== Cell surface glycoproteins of human AMO1 multiple myeloma cells [1-437 of 2622] ==

Surface glycoproteins on live AMO1 myeloma cells were oxidised with periodate, tagged with biotin hydrazide and pulled down on neutravidin beads before digestion and mass spectrometry. These are the untreated parental cells from which proteasome inhibitor-resistant lines were derived. Abundant intracellular proteins commonly co-purify in this kind of capture.

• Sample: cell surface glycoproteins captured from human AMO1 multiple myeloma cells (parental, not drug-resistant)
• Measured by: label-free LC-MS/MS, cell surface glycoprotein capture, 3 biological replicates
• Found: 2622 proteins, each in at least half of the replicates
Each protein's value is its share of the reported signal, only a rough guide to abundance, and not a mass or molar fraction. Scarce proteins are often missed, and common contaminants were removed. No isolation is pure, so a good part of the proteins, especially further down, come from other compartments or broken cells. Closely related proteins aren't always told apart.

gene,abundance (%),detected in,usual location
SLC3A2,6.1,3/3,apical cell membrane and cell membrane
TUBA1B,2.1,3/3,cytoplasm and cytoskeleton
SLC25A5,1.8,3/3,mitochondrion and membrane
ATP5F1A,1.7,3/3,mitochondrion and cell membrane
TUBB4B,1.6,3/3,cytoplasm and cytoskeleton
HLA-A,1.4,3/3,cell membrane and endoplasmic reticulum
EEF1A1/EEF1A1P5,1.3,3/3,cytoplasm and nucleus
ACTB,1.2,3/3,cytoplasm and cytoskeleton
SDC1,1.2,3/3,membrane and secreted
HSP90B1,1.1,3/3,endoplasmic reticulum and sarcoplasmic reticulum lumen
HSP90AB1,0.93,3/3,cytoplasm and melanosome
CD48,0.92,3/3,cell membrane and membrane raft
PRKDC,0.91,3/3,nucleus and nucleolus
BSG,0.88,3/3,melanosome and cell membrane
RPS3,0.88,3/3,cytoplasm and nucleus
VIM,0.88,3/3,cytoplasm and cytoskeleton
H4C1,0.83,3/3,nucleus and chromosome
RPL4,0.8,3/3,cytoplasm
ICAM1,0.78,3/3,membrane
ITGA4,0.77,3/3,membrane
SLC7A5,0.72,3/3,apical cell membrane and cell membrane
ATP1B3,0.71,3/3,apical cell membrane and basolateral cell membrane
ATP5F1B,0.67,3/3,mitochondrion
ATP1A1,0.66,3/3,cell membrane and basolateral cell membrane
SLC1A5,0.65,3/3,cell membrane and melanosome
RPS9,0.63,3/3,cytoplasm and nucleus
B2M,0.62,3/3,secreted and cell surface
HSPA5,0.56,3/3,endoplasmic reticulum and melanosome
TUFM,0.56,3/3,mitochondrion
RPS3A,0.54,3/3,cytoplasm and nucleus
HLA-B,0.53,3/3,cell membrane and endoplasmic reticulum
DLAT,0.53,3/3,mitochondrion
ITGB1,0.52,3/3,cell membrane and cell projection
GAPDH,0.5,3/3,cytoplasm and cytosol
PTPRC,0.48,3/3,cell membrane and membrane raft
RPN1,0.47,3/3,endoplasmic reticulum and melanosome
LDHA,0.47,3/3,cytoplasm
TFRC,0.47,3/3,cell membrane and melanosome
RPS2,0.46,3/3,cytoplasm and nucleus
HSPD1,0.45,3/3,mitochondrion
RAN,0.44,3/3,nucleus and cytoplasm
CD70,0.43,3/3,cell membrane
SPN,0.42,3/3,membrane and cell projection
CANX,0.4,3/3,endoplasmic reticulum and mitochondrion
HSPA8,0.39,3/3,cytoplasm and melanosome
RPL13,0.39,3/3,cytoplasm
TUBB,0.38,3/3,cytoplasm and cytoskeleton
CD38,0.38,3/3,cell surface and membrane
RPL7,0.37,3/3,cytoplasm
RPS11,0.36,3/3,cytoplasm and nucleus
MCCC2,0.35,3/3,mitochondrion
HYOU1,0.35,3/3,endoplasmic reticulum
HLA-DRA,0.35,3/3,cell membrane and endoplasmic reticulum
RPS16,0.35,3/3,cytoplasm and nucleus
ABCC1,0.34,3/3,cell membrane and basolateral cell membrane
NOP56,0.34,3/3,nucleus and nucleolus
HNRNPU,0.33,3/3,nucleus and chromosome
IGSF8,0.32,3/3,cell membrane
RPL18,0.32,3/3,cytoplasm and cytosol
IMMT,0.32,3/3,mitochondrion
PHB2,0.31,3/3,mitochondrion and cytoplasm
HLA-DRB1,0.31,3/3,cell membrane and endoplasmic reticulum
BST2,0.3,3/3,Golgi and cell membrane
LDHB,0.3,3/3,cytoplasm and mitochondrion
RPL28,0.3,3/3,cytoplasm
H2BC21/H2BC3/H2BC17/…,0.29,3/3,nucleus and chromosome
DYNC1H1,0.29,3/3,cytoplasm and cytoskeleton
CAND1,0.28,3/3,cytoplasm and nucleus
CD44,0.28,3/3,cell membrane and cell projection
SLC29A1,0.28,3/3,basolateral cell membrane and apical cell membrane
HSPA9,0.28,3/3,mitochondrion and nucleus
RPS15A,0.27,3/3,cytoplasm and nucleus
H3C1/H3-4,0.27,3/3,nucleus and chromosome
NECTIN1,0.27,3/3,cell membrane and cell junction
ENO1,0.26,3/3,cytoplasm and cell membrane
ABCC4,0.26,3/3,basolateral cell membrane and apical cell membrane
PHB1,0.26,3/3,mitochondrion and nucleus
MCCC1,0.25,3/3,mitochondrion
RPL21,0.25,3/3,cytoplasm and cytosol
FBL,0.25,3/3,nucleus and nucleolus
SLC38A5,0.24,3/3,cell membrane
ATP5F1C,0.24,3/3,mitochondrion
RACK1,0.24,3/3,cell membrane and cytoplasm
NOP58,0.23,3/3,nucleus and nucleolus
RPS14,0.23,3/3,cytoplasm and nucleus
MCM7,0.23,3/3,nucleus and chromosome
LRPPRC,0.23,3/3,mitochondrion and nucleus
RPL17,0.22,3/3,cytoplasm
CALR,0.22,3/3,endoplasmic reticulum and cytoplasm
STT3A,0.21,3/3,endoplasmic reticulum
GGT1,0.21,3/3,cell membrane
SLC25A3,0.21,3/3,mitochondrion
FLNA,0.21,3/3,cytoplasm and cell cortex
RPN2,0.2,3/3,endoplasmic reticulum
UQCRC2,0.2,3/3,mitochondrion
SFXN1,0.2,3/3,mitochondrion
HSPB1,0.2,3/3,cytoplasm and nucleus
SELPLG,0.2,3/3,membrane
RPL26,0.2,3/3,cytoplasm
RPL11,0.2,3/3,nucleus and nucleolus
CLTC,0.2,3/3,cytoplasmic vesicle membrane and membrane
RPL7A,0.19,3/3,cytoplasm
EPRS1,0.19,3/3,cytoplasm and cytosol
TXNDC5,0.19,3/3,endoplasmic reticulum
RPL3,0.19,3/3,nucleus and nucleolus
RPL10,0.18,3/3,cytoplasm
NPM1,0.18,3/3,nucleus and nucleolus
TCP1,0.18,3/3,cytoplasm and cytosol
SLC1A4,0.18,3/3,membrane and melanosome
HNRNPH1,0.17,3/3,nucleus and nucleoplasm
HLA-C,0.17,3/3,cell membrane and endoplasmic reticulum
SF3B1,0.17,3/3,nucleus
GCN1,0.17,3/3,cytoplasm
H2AC20/H2AC18/H2AC14/…,0.17,3/3,nucleus and chromosome
DDX39A,0.16,3/3,nucleus and cytoplasm
RPL24,0.16,3/3,cytoplasm
RPL23,0.16,3/3,cytoplasm
RPL18A,0.16,3/3,cytoplasm
EEF1G,0.16,3/3,
MYH9,0.16,3/3,cytoplasm and cytoskeleton
IARS1,0.16,3/3,cytoplasm and cytosol
PCMT1,0.15,3/3,cytoplasm and cytosol
NCAM1,0.15,3/3,cell membrane and secreted
RPS18,0.15,3/3,cytoplasm
PLXNB2,0.15,3/3,cell membrane
COPA,0.15,3/3,cytoplasm and Golgi
SHMT2,0.15,3/3,mitochondrion and cytoplasm
RPLP2,0.14,3/3,
RPS6,0.14,3/3,cytoplasm and nucleus
LMAN1,0.14,3/3,endoplasmic reticulum and Golgi
AHNAK,0.14,3/3,nucleus
CD47,0.14,3/3,cell membrane
GFPT1,0.14,3/3,
ATAD3A,0.14,3/3,mitochondrion
ARHGEF2,0.14,3/3,cytoplasm and cytoskeleton
PSMD3,0.14,3/3,
HNRNPM,0.13,3/3,nucleus and nucleolus
RPS4X,0.13,3/3,cytoplasm and nucleus
RPL38,0.13,3/3,cytoplasm
RPS27,0.13,3/3,cytoplasm and nucleus
MYBBP1A,0.13,3/3,cytoplasm and nucleus
RPS20,0.13,3/3,cytoplasm
ATP5MG,0.13,3/3,mitochondrion
PDIA3,0.13,3/3,endoplasmic reticulum and melanosome
RPL19,0.13,3/3,cytoplasm
SLC4A7,0.12,3/3,basolateral cell membrane and apical cell membrane
SMARCA5,0.12,3/3,nucleus and chromosome
PFKP,0.12,3/3,cytoplasm
CCT3,0.12,3/3,cytoplasm
SEMA4A,0.12,3/3,cell membrane
RPL13A,0.12,3/3,cytoplasm
RPS23,0.12,3/3,cytoplasm and cytosol
HSP90AA1,0.12,3/3,nucleus and cytoplasm
ATP11C,0.12,3/3,cell membrane and endoplasmic reticulum
RPL27A,0.12,3/3,cytoplasm
GLUD1/GLUD2,0.12,3/3,mitochondrion and endoplasmic reticulum
MCM6,0.12,3/3,nucleus and chromosome
EEF2,0.12,3/3,cytoplasm and nucleus
SLC7A1,0.12,3/3,cell membrane
COPB1,0.11,3/3,cytoplasm and Golgi
FLNB,0.11,3/3,cytoplasm and cell cortex
DARS1,0.11,3/3,cytoplasm and cytosol
MCM4,0.11,3/3,nucleus and chromosome
RPS8,0.11,3/3,cytoplasm and membrane
MATR3,0.11,3/3,nucleus
SSR4,0.11,3/3,endoplasmic reticulum
TRPV2,0.11,3/3,cell membrane and cytoplasm
PKM,0.11,3/3,cytoplasm and nucleus
INSR,0.11,3/3,cell membrane and late endosome
ATP2A2,0.11,3/3,endoplasmic reticulum and sarcoplasmic reticulum membrane
FAS,0.11,3/3,cell membrane and membrane raft
XPO1,0.11,3/3,cytoplasm and nucleus
GANAB,0.1,3/3,endoplasmic reticulum and Golgi
RPL15,0.1,3/3,cytoplasm
P4HB,0.1,3/3,endoplasmic reticulum and melanosome
PTPRA,0.1,3/3,cell membrane and cell junction
RPLP0/RPLP0P6,0.1,3/3,nucleus and cytoplasm
RPL35A,0.1,3/3,cytoplasm
SMC1A,0.1,3/3,nucleus and chromosome
PRPF8,0.1,3/3,nucleus
DDX5,0.1,3/3,nucleus and nucleolus
COPG1,0.099,3/3,cytoplasm and Golgi
PFKM,0.099,3/3,cytoplasm
ADGRE5,0.099,3/3,cell membrane and secreted
CCT4,0.099,3/3,cytoplasm and melanosome
MFGE8,0.098,3/3,membrane and secreted
NCLN,0.098,3/3,endoplasmic reticulum
YWHAQ,0.098,3/3,cytoplasm
ALDH1L2,0.097,3/3,mitochondrion
CERS2,0.096,3/3,endoplasmic reticulum
FASN,0.096,3/3,cytoplasm and melanosome
SLC25A6,0.096,3/3,mitochondrion and membrane
ADAR,0.095,3/3,cytoplasm and nucleus
LGALS1,0.095,3/3,secreted and extracellular space
RPS13,0.095,3/3,cytoplasm and nucleus
FARSA,0.095,3/3,cytoplasm
SLC12A2,0.095,3/3,basolateral cell membrane
NNT,0.095,3/3,mitochondrion
ATP5PB,0.093,3/3,mitochondrion
CALU,0.093,3/3,endoplasmic reticulum and Golgi
MT-CO2,0.092,3/3,mitochondrion
ELAVL1,0.091,3/3,cytoplasm and nucleus
RPS7,0.091,3/3,cytoplasm and cytoskeleton
KPNB1,0.089,3/3,cytoplasm and nucleus
UFL1,0.089,3/3,endoplasmic reticulum and cytoplasm
TOP2A,0.089,3/3,cytoplasm and nucleus
RPL37A,0.089,3/3,cytoplasm
SEC61A1,0.087,3/3,endoplasmic reticulum
NAMPT,0.086,3/3,nucleus and cytoplasm
CAD,0.086,3/3,cytoplasm and nucleus
SLC5A6,0.085,3/3,cell membrane and apical cell membrane
CD28,0.085,3/3,cell membrane and cell surface
SLC25A11,0.083,3/3,mitochondrion
RPL32,0.083,3/3,cytoplasm
TMEM30A,0.083,3/3,membrane and cell membrane
F11R,0.083,3/3,cell junction and tight junction
PARP1,0.083,3/3,chromosome and nucleus
VDAC2,0.082,3/3,mitochondrion and membrane
MARS1,0.082,3/3,cytoplasm and cytosol
NUP210,0.082,3/3,nucleus and nuclear pore complex
RPL10A,0.08,3/3,cytoplasm
SMC3,0.079,3/3,nucleus and chromosome
DDOST,0.079,3/3,endoplasmic reticulum
RPL9,0.079,3/3,cytoplasm
SNRNP200,0.079,3/3,nucleus
TRAP1,0.078,3/3,mitochondrion
PLXNA1,0.078,3/3,cell membrane
RPL14,0.078,3/3,cytoplasm
SLC30A1,0.078,3/3,cell membrane and basolateral cell membrane
SLC2A5,0.077,3/3,apical cell membrane and cell membrane
NPEPPS,0.077,3/3,cytoplasm and cytosol
MYO1G,0.076,3/3,cell membrane and cell projection
HADHB,0.076,3/3,mitochondrion and endoplasmic reticulum
PHGDH,0.075,3/3,
RPL12,0.075,3/3,cytoplasm
NUP93,0.074,3/3,nucleus and nuclear pore complex
STT3B,0.074,3/3,endoplasmic reticulum
RPL5,0.074,3/3,cytoplasm and nucleus
RPS26/RPS26P11,0.073,3/3,cytoplasm and cytosol
EIF3A,0.072,3/3,cytoplasm
TECR,0.072,3/3,endoplasmic reticulum
RARS1,0.071,3/3,cytoplasm and cytosol
EIF4A1,0.07,3/3,cytoplasm and perinuclear region
NSUN2,0.07,3/3,nucleus and nucleolus
RPL6,0.07,3/3,cytoplasm and cytosol
SLAMF7,0.07,3/3,membrane
PCBP1,0.069,3/3,nucleus and cytoplasm
GLS,0.069,3/3,mitochondrion and cytoplasm
DDX21,0.069,3/3,nucleus and nucleolus
PFKL,0.068,3/3,cytoplasm
NDUFS1,0.068,3/3,mitochondrion
COX5A,0.067,3/3,mitochondrion
PSMD2,0.067,3/3,
RBM14,0.067,3/3,nucleus and nucleolus
XPOT,0.067,3/3,nucleus and cytoplasm
ICAM2,0.067,3/3,membrane and cell projection
RNF213,0.067,3/3,cytoplasm and cytosol
KHDRBS1,0.066,3/3,nucleus and cytoplasm
ANO6,0.066,3/3,cell membrane
CD53,0.066,3/3,cell membrane and cell junction
LARS1,0.066,3/3,cytoplasm
SLC38A1,0.066,3/3,cell membrane
ACAT1,0.066,3/3,mitochondrion
ITGB7,0.065,3/3,cell membrane
SLC4A2,0.065,3/3,apical cell membrane and basolateral cell membrane
COX4I1,0.065,3/3,mitochondrion
RPL27,0.065,3/3,cytoplasm and cytosol
GARS1,0.064,3/3,cytoplasm and cell projection
EHD1,0.064,3/3,recycling endosome membrane and early endosome membrane
CSE1L,0.064,3/3,cytoplasm and nucleus
RPS12,0.064,3/3,cytoplasm and nucleus
OPA1,0.063,3/3,mitochondrion
PLXNC1,0.063,3/3,membrane
UBR4,0.062,3/3,cytoplasm and cytoskeleton
SF3B3,0.061,3/3,nucleus
VARS1,0.061,3/3,
LBR,0.061,3/3,nucleus and endoplasmic reticulum
PDCD6IP,0.06,3/3,cytoplasm and cytosol
FDPS,0.059,3/3,cytoplasm
CHD4,0.059,3/3,nucleus and cytoplasm
RPL8,0.059,3/3,cytoplasm
HADHA,0.059,3/3,mitochondrion
CNNM3,0.059,3/3,cell membrane
MTHFD1,0.058,3/3,cytoplasm
NAT10,0.058,3/3,nucleus and nucleolus
CCT2,0.058,3/3,cytoplasm
CCT8,0.058,3/3,cytoplasm and cytoskeleton
FARSB,0.058,3/3,cytoplasm
SLC25A4,0.058,3/3,mitochondrion and membrane
LONP1,0.058,3/3,mitochondrion
HNRNPC,0.057,3/3,nucleus
SCAMP3,0.057,3/3,membrane
MKI67,0.057,3/3,chromosome and nucleus
SLC43A3,0.057,3/3,basolateral cell membrane
CD4,0.057,3/3,cell membrane
LRRC8A,0.056,3/3,cell membrane and lysosome
EIF3B,0.056,3/3,cytoplasm and stress granule
RPL34,0.056,3/3,cytoplasm and cytosol
RANBP2,0.056,3/3,nucleus and nuclear pore complex
SLC2A1,0.055,3/3,cell membrane and melanosome
LMNA,0.055,3/3,nucleus and nucleoplasm
AHSA1,0.055,3/3,cytoplasm and cytosol
NOMO1,0.055,3/3,endoplasmic reticulum
ANXA6,0.054,3/3,cytoplasm and melanosome
SPCS2,0.054,3/3,endoplasmic reticulum
GTF2I,0.054,3/3,cytoplasm and nucleus
PRPF6,0.054,3/3,nucleus and nucleoplasm
ACTC1/ACTA1/ACTG2/…,0.054,3/3,cytoplasm and cytoskeleton
SCARB1,0.054,3/3,cell membrane and membrane
PDS5B,0.054,3/3,nucleus
CD74,0.053,3/3,cell membrane and endoplasmic reticulum
LRRC8D,0.053,3/3,cell membrane and endoplasmic reticulum
NUP205,0.053,3/3,nucleus and nuclear pore complex
CCT7,0.052,3/3,cytoplasm
SLC25A12,0.052,3/3,mitochondrion
SPCS3,0.052,3/3,endoplasmic reticulum
AGK,0.052,3/3,mitochondrion
CCT5,0.052,3/3,cytoplasm and cytoskeleton
TRMT10C,0.052,3/3,mitochondrion
MPZL1,0.052,3/3,membrane
OAT,0.051,3/3,mitochondrion
AFG3L2,0.051,3/3,mitochondrion
YARS1,0.051,3/3,cytoplasm and nucleus
MCM5,0.05,3/3,nucleus and chromosome
ATP5PO,0.05,3/3,mitochondrion
DKC1,0.05,3/3,nucleus and nucleolus
ECH1,0.05,3/3,mitochondrion and peroxisome
DHX15,0.05,3/3,nucleus and nucleolus
PDCD11,0.05,3/3,nucleus and nucleolus
PLEC,0.049,3/3,cytoplasm and cytoskeleton
NDUFS2,0.049,3/3,mitochondrion
LNPEP,0.049,3/3,cell membrane and secreted
DHX9,0.049,3/3,nucleus and nucleoplasm
HEATR1,0.049,3/3,nucleus and nucleolus
DDX24,0.049,3/3,cytoplasm and nucleus
ARF1/ARF3,0.049,3/3,Golgi and synapse
HNRNPA0,0.048,3/3,nucleus
VDAC3,0.048,3/3,mitochondrion and membrane
LGALS3,0.048,3/3,cytoplasm and nucleus
SUCLA2,0.048,3/3,mitochondrion
SRPRA,0.048,3/3,endoplasmic reticulum
ITGA6,0.048,3/3,cell membrane
SND1,0.048,3/3,cytoplasm and nucleus
TPP2,0.047,3/3,cytoplasm and nucleus
RAC2,0.047,3/3,cytoplasm
HLA-DPB1,0.047,3/3,cell membrane and endoplasmic reticulum
TOP2B,0.047,3/3,nucleus and nucleolus
SLC2A3/SLC2A14,0.047,3/3,cell membrane and perikaryon
RPS27A/UBA52/UBB/…,0.046,3/3,cytoplasm and nucleus
P2RX7,0.046,3/3,cell membrane
PCK2,0.046,3/3,mitochondrion
TUBA4A,0.046,3/3,cytoplasm and cytoskeleton
PRDX1,0.045,3/3,cytoplasm and melanosome
NDUFS3,0.045,3/3,mitochondrion
RO60,0.044,3/3,cytoplasm
CDK1,0.044,3/3,nucleus and cytoplasm
SMC4,0.044,3/3,nucleus and cytoplasm
EIF3C/EIF3CL,0.044,3/3,cytoplasm
CTPS1,0.044,3/3,cytoplasm and cytosol
NPTN,0.044,3/3,cell membrane and postsynaptic density
PSMC5,0.043,3/3,cytoplasm and nucleus
CNOT1,0.043,3/3,cytoplasm and p-body
IRF4,0.043,3/3,nucleus and cytoplasm
LY9,0.043,3/3,membrane and cell membrane
AIMP1,0.043,3/3,nucleus and cytoplasm
RPS5,0.043,3/3,cytoplasm and nucleus
RRBP1,0.043,3/3,endoplasmic reticulum
RPS24,0.043,3/3,cytoplasm and nucleus
SMCHD1,0.043,3/3,chromosome
PGAM5,0.042,3/3,mitochondrion
PSMC4,0.042,3/3,cytoplasm and nucleus
KARS1,0.042,3/3,cytoplasm and cytosol
CLPTM1L,0.042,3/3,endoplasmic reticulum
PDHA1,0.042,3/3,mitochondrion
H2BC14/H2BC15/H2BC9/…,0.042,3/3,nucleus and chromosome
HSD17B12,0.042,3/3,endoplasmic reticulum
NDUFA9,0.042,3/3,mitochondrion
EBP,0.042,3/3,endoplasmic reticulum and nucleus
DNAJB11,0.042,3/3,endoplasmic reticulum
SLC7A6,0.042,3/3,cell membrane
PCBP2,0.041,3/3,nucleus and cytoplasm
HP1BP3,0.041,3/3,nucleus and chromosome
AP3B1,0.041,3/3,cytoplasmic vesicle and clathrin-coated vesicle membrane
ERAP1,0.041,3/3,endoplasmic reticulum
ATG9A,0.041,2/3,preautophagosomal structure membrane and cytoplasmic vesicle
CCT6A,0.041,3/3,cytoplasm
CEBPZ,0.041,3/3,nucleus
HUWE1,0.041,3/3,cytoplasm and nucleus
QARS1,0.04,3/3,cytoplasm and cytosol
SLC25A1,0.04,3/3,mitochondrion
HNRNPF,0.04,3/3,nucleus and nucleoplasm
SMC2,0.04,3/3,nucleus and cytoplasm
DNM2,0.04,3/3,cytoplasm and cytoskeleton
PDIA6,0.04,3/3,endoplasmic reticulum and cell membrane
BAZ1B,0.039,3/3,nucleus
MDH2,0.039,3/3,mitochondrion
ETFB,0.039,3/3,mitochondrion
UQCRC1,0.038,3/3,mitochondrion
CCDC47,0.038,3/3,endoplasmic reticulum and rough endoplasmic reticulum membrane
TMEM33,0.038,3/3,endoplasmic reticulum and melanosome
TNPO3,0.038,3/3,nucleus and cytoplasm
RRP12,0.038,3/3,nucleus and nucleolus
YWHAE,0.038,3/3,nucleus and cytoplasm
GLDC,0.038,3/3,mitochondrion
TRAM1,0.038,3/3,endoplasmic reticulum
LMAN2,0.038,3/3,endoplasmic reticulum and Golgi
PSMC2,0.037,3/3,cytoplasm
TRIM28,0.037,3/3,nucleus
TRA2B,0.037,3/3,nucleus
DDX10,0.037,3/3,cytoplasm and nucleus
NOC2L,0.036,3/3,nucleus and nucleoplasm
ACO2,0.036,3/3,mitochondrion
RALY,0.036,3/3,nucleus
TM9SF3,0.036,3/3,membrane
INTS7,0.036,3/3,nucleus and chromosome
NDUFA10,0.036,3/3,mitochondrion
CAPN1,0.036,3/3,cytoplasm and cell membrane
PIEZO1,0.035,3/3,endoplasmic reticulum and cell membrane
HADH,0.035,3/3,mitochondrion
PES1,0.035,3/3,nucleus and nucleolus
RBMX,0.035,2/3,nucleus
PDHB,0.035,3/3,mitochondrion
RPL22,0.035,3/3,cytoplasm
ICAM3,0.034,3/3,membrane
SMARCA4,0.034,3/3,nucleus
SUCLG1,0.034,3/3,mitochondrion
TIMM44,0.034,3/3,mitochondrion
EFTUD2,0.034,3/3,nucleus
CXCR4,0.034,3/3,cell membrane and cell junction
HSPE1,0.034,3/3,mitochondrion
FMNL1,0.034,3/3,cytoplasm and cell membrane
XRCC5,0.034,3/3,nucleus and nucleolus
RBBP4,0.034,3/3,nucleus and chromosome
ILF2,0.034,3/3,nucleus and nucleolus
IPO5,0.034,3/3,cytoplasm and nucleus
GTPBP4,0.033,3/3,nucleus and nucleolus
ABCF2,0.033,3/3,

Plasma cell and myeloma markers rank high, including syndecan-1 (CD138, SDC1), CD48, CD38, ICAM1 and basigin. Tubulins, actin, ribosomal and mitochondrial proteins also appear near the top, which reflects carry-over of intracellular material rather than surface location.